== pyrR (Pyrimidine operon regulatory protein/uracil phosphoribosyltransferase), Pseudomonas putida [Q88D31] ==

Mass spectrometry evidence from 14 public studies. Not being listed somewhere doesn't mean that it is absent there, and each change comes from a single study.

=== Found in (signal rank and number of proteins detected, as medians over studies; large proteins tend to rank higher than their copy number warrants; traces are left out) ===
cultured cells [no. 810 of 2000 (14 studies, middle half 670 to 880)]

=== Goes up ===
engineered Pseudomonas putida KT2440 strain grown in M9 minimal medium | L-malate added to D-alanine vs D-alanine alone | 1.5-fold (n=3)

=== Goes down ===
engineered Pseudomonas putida KT2440 strain grown in M9 minimal medium | p-coumarate added to D-alanine and L-malate vs D-alanine and L-malate alone | 1.5-fold (n=3)
Pseudomonas putida KT2440 cells | 50 uM PQQ vs DMSO, start-phase culture | 1.5-fold (n=4)